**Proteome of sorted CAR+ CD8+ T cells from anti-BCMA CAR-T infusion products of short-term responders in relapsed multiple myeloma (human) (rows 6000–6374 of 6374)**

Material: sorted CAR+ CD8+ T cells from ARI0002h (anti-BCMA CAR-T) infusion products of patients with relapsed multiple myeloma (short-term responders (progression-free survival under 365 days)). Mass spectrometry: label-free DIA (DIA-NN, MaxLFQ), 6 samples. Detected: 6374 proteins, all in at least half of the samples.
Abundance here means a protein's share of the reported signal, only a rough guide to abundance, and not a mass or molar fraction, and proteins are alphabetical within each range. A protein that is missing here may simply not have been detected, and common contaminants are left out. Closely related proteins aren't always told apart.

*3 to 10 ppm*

| symbol | accession | protein |
| --- | --- | --- |
| AAMDC | Q9H7C9 | Mth938 domain-containing protein |
| ABCD4 | O14678 | Lysosomal cobalamin transporter ABCD4 |
| ACE | P12821 | Angiotensin-converting enzyme |
| ACP6 | Q9NPH0 | Lysophosphatidic acid phosphatase type 6 |
| ACSM3 | Q53FZ2 | Acyl-coenzyme A synthetase ACSM3, mitochondrial |
| ADD2 | P35612 | Beta-adducin |
| AFF1 | P51825 | AF4/FMR2 family member 1 |
| AFF4 | Q9UHB7 | AF4/FMR2 family member 4 |
| AGGF1 | Q8N302 | Angiogenic factor with G patch and FHA domains 1 |
| AGPAT4 | Q9NRZ5 | 1-acyl-sn-glycerol-3-phosphate acyltransferase delta |
| AIDA | Q96BJ3 | Axin interactor, dorsalization-associated protein |
| AKAP10 | O43572 | A-kinase anchor protein 10, mitochondrial |
| AKT1S1 | Q96B36 | Proline-rich AKT1 substrate 1 |
| ALDH2 | P05091 | Aldehyde dehydrogenase, mitochondrial |
| ALKBH3 | Q96Q83 | Alpha-ketoglutarate-dependent dioxygenase alkB homolog 3 |
| ALKBH7 | Q9BT30 | Alpha-ketoglutarate-dependent dioxygenase alkB homolog 7, mitochondrial |
| ANGEL2 | Q5VTE6 | Protein angel homolog 2 |
| AP5M1 | Q9H0R1 | AP-5 complex subunit mu-1 |
| ARL15 | Q9NXU5 | ADP-ribosylation factor-like protein 15 |
| ASPH | Q12797 | Aspartyl/asparaginyl beta-hydroxylase |
| ASTE1 | Q2TB18 | Single-strand DNA endonuclease ASTE1 |
| ATF3 | P18847 | Cyclic AMP-dependent transcription factor ATF-3 |
| ATF7 | P17544 | Cyclic AMP-dependent transcription factor ATF-7 |
| ATG101 | Q9BSB4 | Autophagy-related protein 101 |
| ATG12 | O94817 | Ubiquitin-like protein ATG12 |
| ATL1 | Q8WXF7 | Atlastin-1 |
| ATP11C | Q8NB49 | Phospholipid-transporting ATPase IG |
| ATRN | O75882 | Attractin |
| ATXN7 | O15265 | Ataxin-7 |
| AVEN | Q9NQS1 | Cell death regulator Aven |
| AZI2 | Q9H6S1 | 5-azacytidine-induced protein 2 |
| B4GALT3 | O60512 | Beta-1,4-galactosyltransferase 3 |
| BAG1 | Q99933 | BAG family molecular chaperone regulator 1 |
| BBC3 | Q9BXH1 | Bcl-2-binding component 3, isoforms 1/2 |
| BCL2L12 | Q9HB09 | Bcl-2-like protein 12 |
| BCL6B | Q8N143 | B-cell CLL/lymphoma 6 member B protein |
| BICRA | Q9NZM4 | BRD4-interacting chromatin-remodeling complex-associated protein |
| BNIP2 | Q12982 | BCL2/adenovirus E1B 19 kDa protein-interacting protein 2 |
| BRIP1 | Q9BX63 | Fanconi anemia group J protein |
| BRWD1 | Q9NSI6 | Bromodomain and WD repeat-containing protein 1 |
| BSDC1 | Q9NW68 | BSD domain-containing protein 1 |
| BTN3A1 | O00481 | Butyrophilin subfamily 3 member A1 |
| C15orf39 | Q6ZRI6 | Uncharacterized protein C15orf39 |
| C5orf22 | Q49AR2 | UPF0489 protein C5orf22 |
| C6orf47 | O95873 | Uncharacterized protein C6orf47 |
| C7orf25 | Q9BPX7 | UPF0415 protein C7orf25 |
| C9orf72 | Q96LT7 | Guanine nucleotide exchange factor C9orf72 |
| CAMK1D | Q8IU85 | Calcium/calmodulin-dependent protein kinase type 1D |
| CAMKK2 | Q96RR4 | Calcium/calmodulin-dependent protein kinase kinase 2 |
| CAMSAP1 | Q5T5Y3 | Calmodulin-regulated spectrin-associated protein 1 |
| CASS4 | Q9NQ75 | Cas scaffolding protein family member 4 |
| CCNE2 | O96020 | G1/S-specific cyclin-E2 |
| CDC6 | Q99741 | Cell division control protein 6 homolog |
| CDC7 | O00311 | Cell division cycle 7-related protein kinase |
| CDKN1B | P46527 | Cyclin-dependent kinase inhibitor 1B |
| CENPE | Q02224 | Centromere-associated protein E |
| CEP152 | O94986 | Centrosomal protein of 152 kDa |
| CERS4 | Q9HA82 | Ceramide synthase 4 |
| CETN3 | O15182 | Centrin-3 |
| CFAP410 | O43822 | Cilia- and flagella-associated protein 410 |
| CHFR | Q96EP1 | E3 ubiquitin-protein ligase CHFR |
| CHST11 | Q9NPF2 | Carbohydrate sulfotransferase 11 |
| CHTF8 | P0CG13 | Chromosome transmission fidelity protein 8 homolog |
| CKB | P12277 | Creatine kinase B-type |
| CNST | Q6PJW8 | Consortin |
| COL6A1 | P12109 | Collagen alpha-1(VI) chain |
| COMMD1 | Q8N668 | COMM domain-containing protein 1 |
| COQ9 | O75208 | Ubiquinone biosynthesis protein COQ9, mitochondrial |
| COX18 | Q8N8Q8 | Cytochrome c oxidase assembly protein COX18, mitochondrial |
| CPNE2 | Q96FN4 | Copine-2 |
| CRELD1 | Q96HD1 | Protein disulfide isomerase CRELD1 |
| CRELD2 | Q6UXH1 | Protein disulfide isomerase CRELD2 |
| CROCC | Q5TZA2 | Rootletin |
| CROT | Q9UKG9 | Peroxisomal carnitine O-octanoyltransferase |
| CSF1 | P09603 | Macrophage colony-stimulating factor 1 |
| CYP4F22 | Q6NT55 | Ultra-long-chain fatty acid omega-hydroxylase |
| CYRIA | Q9H0Q0 | CYFIP-related Rac1 interactor A |
| DAAM1 | Q9Y4D1 | Disheveled-associated activator of morphogenesis 1 |
| DCAF6 | Q58WW2 | DDB1- and CUL4-associated factor 6 |
| DCTN6 | O00399 | Dynactin subunit 6 |
| DDX19B | Q9UMR2 | ATP-dependent RNA helicase DDX19B |
| DDX60L | Q5H9U9 | Probable ATP-dependent RNA helicase DDX60-like |
| DECR2 | Q9NUI1 | Peroxisomal 2,4-dienoyl-CoA reductase [(3E)-enoyl-CoA-producing] |
| DENND1A | Q8TEH3 | DENN domain-containing protein 1A |
| DGKQ | P52824 | Diacylglycerol kinase theta |
| DHX40 | Q8IX18 | Probable ATP-dependent RNA helicase DHX40 |
| DNA2 | P51530 | DNA replication ATP-dependent helicase/nuclease DNA2 |
| DNAJC15 | Q9Y5T4 | DnaJ homolog subfamily C member 15 |
| DOCK7 | Q96N67 | Dedicator of cytokinesis protein 7 |
| DOP1B | Q9Y3R5 | Protein DOP1B |
| DOT1L | Q8TEK3 | Histone-lysine N-methyltransferase, H3 lysine-79 specific |
| DPF3 | Q92784 | Zinc finger protein DPF3 |
| DPP8 | Q6V1X1 | Dipeptidyl peptidase 8 |
| DUS2 | Q9NX74 | tRNA-dihydrouridine(20) synthase [NAD(P)+]-like |
| EDEM2 | Q9BV94 | ER degradation-enhancing alpha-mannosidase-like protein 2 |
| EEF1AKMT2 | Q5JPI9 | EEF1A lysine methyltransferase 2 |
| EME1 | Q96AY2 | Structure-specific endonuclease subunit EME1 |
| ENGASE | Q8NFI3 | Cytosolic endo-beta-N-acetylglucosaminidase |
| EPG5 | Q9HCE0 | Ectopic P granules protein 5 homolog |
| EPHX1 | P07099 | Epoxide hydrolase 1 |
| EPHX2 | P34913 | Bifunctional epoxide hydrolase 2 |
| ERN1 | O75460 | Serine/threonine-protein kinase/endoribonuclease IRE1 |
| ESCO1 | Q5FWF5 | N-acetyltransferase ESCO1 |
| FANCA | O15360 | Fanconi anemia group A protein |
| FANCE | Q9HB96 | Fanconi anemia group E protein |
| FANCG | O15287 | Fanconi anemia group G protein |
| FBXO42 | Q6P3S6 | F-box only protein 42 |
| FEM1B | Q9UK73 | Protein fem-1 homolog B |
| FOXJ2 | Q9P0K8 | Forkhead box protein J2 |
| FOXO1 | Q12778 | Forkhead box protein O1 |
| FOXP1 | Q9H334 | Forkhead box protein P1 |
| FOXP3 | Q9BZS1 | Forkhead box protein P3 |
| FOXP4 | Q8IVH2 | Forkhead box protein P4 |
| FPGS | Q05932 | Folylpolyglutamate synthase, mitochondrial |
| FRA10AC1 | Q70Z53 | Protein FRA10AC1 |
| FRMD8 | Q9BZ67 | FERM domain-containing protein 8 |
| GALNT12 | Q8IXK2 | Polypeptide N-acetylgalactosaminyltransferase 12 |
| GLMP | Q8WWB7 | Glycosylated lysosomal membrane protein |
| GNA12 | Q03113 | Guanine nucleotide-binding protein subunit alpha-12 |
| GNGT2 | O14610 | Guanine nucleotide-binding protein G(I)/G(S)/G(O) subunit gamma-T2 |
| GNPDA2 | Q8TDQ7 | Glucosamine-6-phosphate deaminase 2 |
| GOLGA6L6/GOLGA6L22/GOLGA6L24/… | A8MZA4 | Golgin subfamily A member 6-like protein 6 |
| GOLM1 | Q8NBJ4 | Golgi membrane protein 1 |
| GPANK1 | O95872 | G patch domain and ankyrin repeat-containing protein 1 |
| GPBP1 | Q86WP2 | Vasculin |
| GPCPD1 | Q9NPB8 | Glycerophosphocholine phosphodiesterase GPCPD1 |
| GPT2 | Q8TD30 | Alanine aminotransferase 2 |
| GRN | P28799 | Progranulin |
| GSTCD | Q8NEC7 | Glutathione S-transferase C-terminal domain-containing protein |
| GSTZ1 | O43708 | Maleylacetoacetate isomerase |
| HAUS7 | Q99871 | HAUS augmin-like complex subunit 7 |
| HDAC4 | P56524 | Histone deacetylase 4 |
| HECA | Q9UBI9 | Headcase protein homolog |
| HECTD4 | Q9Y4D8 | Probable E3 ubiquitin-protein ligase HECTD4 |
| HIP1 | O00291 | Huntingtin-interacting protein 1 |
| HLA-DOA | P06340 | HLA class II histocompatibility antigen, DO alpha chain |
| HMBOX1 | Q6NT76 | Homeobox-containing protein 1 |
| HSH2D | Q96JZ2 | Hematopoietic SH2 domain-containing protein |
| HSPB1 | P04792 | Heat shock protein beta-1 |
| HUS1 | O60921 | Checkpoint protein HUS1 |
| IFI30 | P13284 | Gamma-interferon-inducible lysosomal thiol reductase |
| IFI44L | Q53G44 | Interferon-induced protein 44-like |
| IFNG | P01579 | Interferon gamma |
| IL3RA | P26951 | Interleukin-3 receptor subunit alpha |
| INIP | Q9NRY2 | SOSS complex subunit C |
| INTS6L | Q5JSJ4 | Integrator complex subunit 6-like |
| IRF7 | Q92985 | Interferon regulatory factor 7 |
| KATNAL1 | Q9BW62 | Katanin p60 ATPase-containing subunit A-like 1 |
| KCMF1 | Q9P0J7 | E3 ubiquitin-protein ligase KCMF1 |
| KCTD9 | Q7L273 | BTB/POZ domain-containing protein KCTD9 |
| KDM3A | Q9Y4C1 | Lysine-specific demethylase 3A |
| KDM4A | O75164 | Lysine-specific demethylase 4A |
| KDM4B | O94953 | Lysine-specific demethylase 4B |
| KDM4C | Q9H3R0 | Lysine-specific demethylase 4C |
| KDM8 | Q8N371 | Bifunctional peptidase and arginyl-hydroxylase JMJD5 |
| KIF18A | Q8NI77 | Kinesin-like protein KIF18A |
| KIF1C | O43896 | Kinesin-like protein KIF1C |
| KIR2DL2 | P43627 | Killer cell immunoglobulin-like receptor 2DL2 |
| KLHL26 | Q53HC5 | Kelch-like protein 26 |
| KLHL36 | Q8N4N3 | Kelch-like protein 36 |
| KLRD1 | Q13241 | Natural killer cells antigen CD94 |
| KMT2D | O14686 | Histone-lysine N-methyltransferase 2D |
| L3MBTL2 | Q969R5 | Lethal(3)malignant brain tumor-like protein 2 |
| LDAF1 | Q96B96 | Lipid droplet assembly factor 1 |
| LIMK1 | P53667 | LIM domain kinase 1 |
| LPIN1 | Q14693 | Phosphatidate phosphatase LPIN1 |
| LRRC14 | Q15048 | Leucine-rich repeat-containing protein 14 |
| LYRM1 | O43325 | LYR motif-containing protein 1 |
| MAF1 | Q9H063 | Repressor of RNA polymerase III transcription MAF1 homolog |
| MAOA | P21397 | Amine oxidase [flavin-containing] A |
| MASTL | Q96GX5 | Serine/threonine-protein kinase greatwall |
| MBIP | Q9NS73 | MAP3K12-binding inhibitory protein 1 |
| MCAM | P43121 | Cell surface glycoprotein MUC18 |
| MCEE | Q96PE7 | Methylmalonyl-CoA epimerase, mitochondrial |
| MDFIC | Q9P1T7 | MyoD family inhibitor domain-containing protein |
| MEAK7 | Q6P9B6 | MTOR-associated protein MEAK7 |
| MED13 | Q9UHV7 | Mediator of RNA polymerase II transcription subunit 13 |
| MED21 | Q13503 | Mediator of RNA polymerase II transcription subunit 21 |
| MED4 | Q9NPJ6 | Mediator of RNA polymerase II transcription subunit 4 |
| MFGE8 | Q08431 | Lactadherin |
| MFSD9 | Q8NBP5 | Major facilitator superfamily domain-containing protein 9 |
| MIIP | Q5JXC2 | Migration and invasion-inhibitory protein |
| MOCS2 | O96007 | Molybdopterin synthase catalytic subunit |
| MPC2 | O95563 | Mitochondrial pyruvate carrier 2 |
| MRTFA | Q969V6 | Myocardin-related transcription factor A |
| MTCL3 | Q5TF21 | Microtubule cross-linking factor 3 |
| MTHFSD | Q2M296 | Methenyltetrahydrofolate synthase domain-containing protein |
| MTIF3 | Q9H2K0 | Translation initiation factor IF-3, mitochondrial |
| MTMR14 | Q8NCE2 | Phosphatidylinositol-3,5-bisphosphate 3-phosphatase MTMR14 |
| MTRF1 | O75570 | Peptide chain release factor 1, mitochondrial |
| MXRA7 | P84157 | Matrix-remodeling-associated protein 7 |
| MYB | P10242 | Transcriptional activator Myb |
| MYL6B | P14649 | Myosin light chain 6B |
| MYO19 | Q96H55 | Unconventional myosin-XIX |
| MYO1E | Q12965 | Unconventional myosin-Ie |
| NADK | O95544 | NAD kinase |
| NAF1 | Q96HR8 | H/ACA ribonucleoprotein complex non-core subunit NAF1 |
| NAPB | Q9H115 | Beta-soluble NSF attachment protein |
| NAXD | Q8IW45 | ATP-dependent (S)-NAD(P)H-hydrate dehydratase |
| NDST2 | P52849 | Bifunctional heparan sulfate N-deacetylase/N-sulfotransferase 2 |
| NDUFAF1 | Q9Y375 | Complex I intermediate-associated protein 30, mitochondrial |
| NFX1 | Q12986 | Transcriptional repressor NF-X1 |
| NLRC5 | Q86WI3 | Protein NLRC5 |
| NSMCE2 | Q96MF7 | E3 SUMO-protein ligase NSE2 |
| NTHL1 | P78549 | Endonuclease III-like protein 1 |
| OIP5 | O43482 | Protein Mis18-beta |
| OSBP2 | Q969R2 | Oxysterol-binding protein 2 |
| OSTM1 | Q86WC4 | Osteopetrosis-associated transmembrane protein 1 |
| PAN2 | Q504Q3 | PAN2-PAN3 deadenylation complex catalytic subunit PAN2 |
| PATZ1 | Q9HBE1 | POZ-, AT hook-, and zinc finger-containing protein 1 |
| PCGF6 | Q9BYE7 | Polycomb group RING finger protein 6 |
| PDCD7 | Q8N8D1 | Programmed cell death protein 7 |
| PDRG1 | Q9NUG6 | p53 and DNA damage-regulated protein 1 |
| PDSS2 | Q86YH6 | All trans-polyprenyl-diphosphate synthase PDSS2 |
| PDZD8 | Q8NEN9 | PDZ domain-containing protein 8 |
| PGAP1 | Q75T13 | GPI inositol-deacylase |
| PHF12 | Q96QT6 | PHD finger protein 12 |
| PI16 | Q6UXB8 | Peptidase inhibitor 16 |
| PIGO | Q8TEQ8 | GPI ethanolamine phosphate transferase 3, catalytic subunit |
| PIK3C2B | O00750 | Phosphatidylinositol 4-phosphate 3-kinase C2 domain-containing subunit beta |
| PIK3R2 | O00459 | Phosphatidylinositol 3-kinase regulatory subunit beta |
| PIP4P2 | Q8N4L2 | Type 2 phosphatidylinositol 4,5-bisphosphate 4-phosphatase |
| PLOD1 | Q02809 | Procollagen-lysine,2-oxoglutarate 5-dioxygenase 1 |
| POC1A | Q8NBT0 | POC1 centriolar protein homolog A |
| POC5 | Q8NA72 | Centrosomal protein POC5 |
| POGK | Q9P215 | Pogo transposable element with KRAB domain |
| POLR3B | Q9NW08 | DNA-directed RNA polymerase III subunit RPC2 |
| PPM1M | Q96MI6 | Protein phosphatase 1M |
| PPP1R16B | Q96T49 | Protein phosphatase 1 regulatory inhibitor subunit 16B |
| PRDM10 | Q9NQV6 | PR domain zinc finger protein 10 |
| PRMT6 | Q96LA8 | Protein arginine N-methyltransferase 6 |
| PSMG4 | Q5JS54 | Proteasome assembly chaperone 4 |
| PWWP2A | Q96N64 | PWWP domain-containing protein 2A |
| R3HDM1 | Q15032 | R3H domain-containing protein 1 |
| RAB28 | P51157 | Ras-related protein Rab-28 |
| RAI1 | Q7Z5J4 | Retinoic acid-induced protein 1 |
| RALGAPA1 | Q6GYQ0 | Ral GTPase-activating protein subunit alpha-1 |
| RANGRF | Q9HD47 | Ran guanine nucleotide release factor |
| RBFA | Q8N0V3 | Putative ribosome-binding factor A, mitochondrial |
| RENBP | P51606 | N-acylglucosamine 2-epimerase |
| REPIN1 | Q9BWE0 | DNA-binding protein REPIN1 |
| RERE | Q9P2R6 | Arginine-glutamic acid dipeptide repeats protein |
| RESF1 | Q9HCM1 | Retroelement silencing factor 1 |
| REST | Q13127 | RE1-silencing transcription factor |
| REXO1 | Q8N1G1 | RNA exonuclease 1 homolog |
| RGP1 | Q92546 | RAB6A-GEF complex partner protein 2 |
| RIMOC1 | A6NDU8 | RAB7A-interacting MON1-CCZ1 complex subunit 1 |
| RIN3 | Q8TB24 | Ras and Rab interactor 3 |
| RIPOR1 | Q6ZS17 | Rho family-interacting cell polarization regulator 1 |
| RMI1 | Q9H9A7 | RecQ-mediated genome instability protein 1 |
| RNASE6 | Q93091 | Ribonuclease K6 |
| RNF115 | Q9Y4L5 | E3 ubiquitin-protein ligase RNF115 |
| RNF14 | Q9UBS8 | E3 ubiquitin-protein ligase RNF14 |
| RNF166 | Q96A37 | E3 ubiquitin-protein ligase RNF166 |
| RNF6 | Q9Y252 | E3 ubiquitin-protein ligase RNF6 |
| RPP25 | Q9BUL9 | Ribonuclease P protein subunit p25 |
| RSAD2 | Q8WXG1 | S-adenosylmethionine-dependent nucleotide dehydratase RSAD2 |
| RTTN | Q86VV8 | Rotatin |
| S100A9 | P06702 | Protein S100-A9 |
| SARAF | Q96BY9 | Store-operated calcium entry-associated regulatory factor |
| SCRN3 | Q0VDG4 | Secernin-3 |
| SDC4 | P31431 | Syndecan-4 |
| SECISBP2L | Q93073 | Selenocysteine insertion sequence-binding protein 2-like |
| SEMA7A | O75326 | Semaphorin-7A |
| SGMS1 | Q86VZ5 | Phosphatidylcholine:ceramide cholinephosphotransferase 1 |
| SGO1 | Q5FBB7 | Shugoshin 1 |
| SGO2 | Q562F6 | Shugoshin 2 |
| SHARPIN | Q9H0F6 | Sharpin |
| SIMC1 | Q8NDZ2 | SUMO-interacting motif-containing protein 1 |
| SIVA1 | O15304 | Apoptosis regulatory protein Siva |
| SKA3 | Q8IX90 | Spindle and kinetochore-associated protein 3 |
| SKI | P12755 | Ski oncogene |
| SLAIN1 | Q8ND83 | SLAIN motif-containing protein 1 |
| SLC17A5 | Q9NRA2 | Sialin |
| SLC25A16 | P16260 | Solute carrier family 25 member 16 |
| SLC25A42 | Q86VD7 | Mitochondrial coenzyme A transporter SLC25A42 |
| SLC37A3 | Q8NCC5 | Sugar phosphate exchanger 3 |
| SLC38A7 | Q9NVC3 | Sodium-coupled neutral amino acid transporter 7 |
| SLC41A3 | Q96GZ6 | Solute carrier family 41 member 3 |
| SLC44A1 | Q8WWI5 | Choline transporter-like protein 1 |
| SLC9A1 | P19634 | Sodium/hydrogen exchanger 1 |
| SMG5 | Q9UPR3 | Nonsense-mediated mRNA decay factor SMG5 |
| SMYD3 | Q9H7B4 | Histone-lysine N-methyltransferase SMYD3 |
| SNRK | Q9NRH2 | SNF-related serine/threonine-protein kinase |
| SNX29 | Q8TEQ0 | Sorting nexin-29 |
| SPG11 | Q96JI7 | Spatacsin |
| SPPL2B | Q8TCT7 | Signal peptide peptidase-like 2B |
| SPRYD7 | Q5W111 | SPRY domain-containing protein 7 |
| STARD10 | Q9Y365 | START domain-containing protein 10 |
| STK3 | Q13188 | Serine/threonine-protein kinase 3 |
| STN1 | Q9H668 | CST complex subunit STN1 |
| STRADA | Q7RTN6 | STE20-related kinase adapter protein alpha |
| STX1B | P61266 | Syntaxin-1B |
| STYK1 | Q6J9G0 | Tyrosine-protein kinase STYK1 |
| TAF9 | Q16594 | Transcription initiation factor TFIID subunit 9 |
| TBC1D4 | O60343 | TBC1 domain family member 4 |
| TBC1D7 | Q9P0N9 | TBC1 domain family member 7 |
| TBCK | Q8TEA7 | TBC domain-containing protein kinase-like protein |
| TCEAL5/TCEAL3 | Q5H9L2 | Transcription elongation factor A protein-like 5 |
| TFE3 | P19532 | Transcription factor E3 |
| THAP12 | O43422 | 52 kDa repressor of the inhibitor of the protein kinase |
| TLCD3A | Q8TBR7 | TLC domain-containing protein 3A |
| TMCC1 | O94876 | Transmembrane and coiled-coil domains protein 1 |
| TMCO6 | Q96DC7 | Transmembrane and coiled-coil domain-containing protein 6 |
| TMEM102 | Q8N9M5 | Transmembrane protein 102 |
| TMEM120A | Q9BXJ8 | Transmembrane protein 120A |
| TMEM208 | Q9BTX3 | Transmembrane protein 208 |
| TMEM237 | Q96Q45 | Transmembrane protein 237 |
| TMEM238 | C9JI98 | Transmembrane protein 238 |
| TMEM38B | Q9NVV0 | Trimeric intracellular cation channel type B |
| TMEM63B | Q5T3F8 | Mechanosensitive cation channel TMEM63B |
| TNFRSF9 | Q07011 | Tumor necrosis factor receptor superfamily member 9 |
| TNK2 | Q07912 | Activated CDC42 kinase 1 |
| TRAF5 | O00463 | TNF receptor-associated factor 5 |
| TRAV12-2 | A0A075B6T6 | T cell receptor alpha variable 12-2 |
| TRAV17 | A0A0B4J275 | T cell receptor alpha variable 17 |
| TRAV19 | A0A0A6YYK7 | T cell receptor alpha variable 19 |
| TRIP6 | Q15654 | Thyroid receptor-interacting protein 6 |
| TRMT13 | Q9NUP7 | tRNA:m(4)X modification enzyme TRM13 homolog |
| TRUB2 | O95900 | Pseudouridylate synthase TRUB2, mitochondrial |
| TSEN2 | Q8NCE0 | tRNA-splicing endonuclease subunit Sen2 |
| TUBE1 | Q9UJT0 | Tubulin epsilon chain |
| TUBGCP5 | Q96RT8 | Gamma-tubulin complex component 5 |
| TWNK | Q96RR1 | Twinkle mtDNA helicase |
| TXN2 | Q99757 | Thioredoxin, mitochondrial |
| TXNL4B | Q9NX01 | Thioredoxin-like protein 4B |
| TYSND1 | Q2T9J0 | Peroxisomal leader peptide-processing protease |
| UBL7 | Q96S82 | Ubiquitin-like protein 7 |
| UBP1 | Q9NZI7 | Upstream-binding protein 1 |
| UIMC1 | Q96RL1 | BRCA1-A complex subunit RAP80 |
| UNC93B1 | Q9H1C4 | Protein unc-93 homolog B1 |
| UQCRH | P07919 | Cytochrome b-c1 complex subunit 6, mitochondrial |
| USP1 | O94782 | Ubiquitin carboxyl-terminal hydrolase 1 |
| USP38 | Q8NB14 | Ubiquitin carboxyl-terminal hydrolase 38 |
| UVRAG | Q9P2Y5 | UV radiation resistance-associated gene protein |
| VPS13D | Q5THJ4 | Intermembrane lipid transfer protein VPS13D |
| WDCP | Q9H6R7 | WD repeat and coiled-coil-containing protein |
| WDFY2 | Q96P53 | WD repeat and FYVE domain-containing protein 2 |
| WDR24 | Q96S15 | GATOR2 complex protein WDR24 |
| WDR54 | Q9H977 | WD repeat-containing protein 54 |
| WFS1 | O76024 | Wolframin |
| WRAP73 | Q9P2S5 | WD repeat-containing protein WRAP73 |
| WWOX | Q9NZC7 | WW domain-containing oxidoreductase |
| XYLT2 | Q9H1B5 | Xylosyltransferase 2 |
| YAF2 | Q8IY57 | YY1-associated factor 2 |
| YIF1A | O95070 | Protein YIF1A |
| YY2 | O15391 | Transcription factor YY2 |
| ZBTB14 | O43829 | Zinc finger and BTB domain-containing protein 14 |
| ZBTB4 | Q9P1Z0 | Zinc finger and BTB domain-containing protein 4 |
| ZC3H8 | Q8N5P1 | Zinc finger CCCH domain-containing protein 8 |
| ZDHHC3 | Q9NYG2 | Palmitoyltransferase ZDHHC3 |
| ZER1 | Q7Z7L7 | Protein zer-1 homolog |
| ZFP3 | Q96NJ6 | Zinc finger protein 3 homolog |
| ZFP64 | Q9NTW7 | Zinc finger protein 64 |
| ZFTRAF1 | P0DTL6 | Zinc finger TRAF-type-containing protein 1 |
| ZKSCAN8 | Q15776 | Zinc finger protein with KRAB and SCAN domains 8 |
| ZNF106 | Q9H2Y7 | Zinc finger protein 106 |
| ZNF146 | Q15072 | Zinc finger protein OZF |
| ZNF267 | Q14586 | Zinc finger protein 267 |
| ZNF276 | Q8N554 | Zinc finger protein 276 |
| ZNF316 | A6NFI3 | Zinc finger protein 316 |
| ZNF318 | Q5VUA4 | Zinc finger protein 318 |
| ZNF335 | Q9H4Z2 | Zinc finger protein 335 |
| ZNF511 | Q8NB15 | Zinc finger protein 511 |
| ZNF654 | Q8IZM8 | Zinc finger protein 654 |
| ZNF672 | Q499Z4 | Zinc finger protein 672 |
| ZNF740 | Q8NDX6 | Zinc finger protein 740 |
| ZNF791 | Q3KP31 | Zinc finger protein 791 |
| ZRSR2 | Q15696 | U2 small nuclear ribonucleoprotein auxiliary factor 35 kDa subunit-related protein 2 |
| ZYG11B | Q9C0D3 | Protein zyg-11 homolog B |

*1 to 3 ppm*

| gene | accession | protein name |
| --- | --- | --- |
| KIAA0930 | Q6ICG6 | Uncharacterized protein KIAA0930 |
| PRKAB1 | Q9Y478 | 5'-AMP-activated protein kinase subunit beta-1 |
| RHBDF2 | Q6PJF5 | Inactive rhomboid protein 2 |
| SPECC1 | Q5M775 | Cytospin-B |
| SPICE1 | Q8N0Z3 | Spindle and centriole-associated protein 1 |